== NPC2 (Epididymal secretory protein E1), Callithrix jacchus ==

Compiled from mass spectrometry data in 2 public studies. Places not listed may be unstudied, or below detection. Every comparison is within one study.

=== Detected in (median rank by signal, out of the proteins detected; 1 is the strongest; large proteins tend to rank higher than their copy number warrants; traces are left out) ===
• testis | rank 470 of 2500 (1 study)
• testicular peritubular cells | rank 800 of 2200 (1 study)

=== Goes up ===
• immortalized marmoset testicular peritubular cells (iMKTPC) in culture | bleomycin (25 µg/ml, 24 h, analysed after 10 days) vs DMSO vehicle | 2.1× (n=4)